## TG 14:0_18:1_18:3

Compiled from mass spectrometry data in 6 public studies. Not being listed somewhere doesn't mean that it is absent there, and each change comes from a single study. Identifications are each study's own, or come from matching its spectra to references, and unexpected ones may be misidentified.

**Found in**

• skeletal muscle (Danio rerio)	1 study
• whole body (Haemonchus contortus)	1 study
• bone (Homo sapiens)	1 study
• blood plasma (Homo sapiens)	1 study
• white adipose tissue (Homo sapiens)	1 study
• lung (Mus musculus)	1 study
• lung (Mus musculus with Mycobacterium tuberculosis)	1 study

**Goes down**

• 12 weeks after Mycobacterium tuberculosis infection vs uninfected, in lung of adult female BALB/c mice: 2.2-fold (n=5)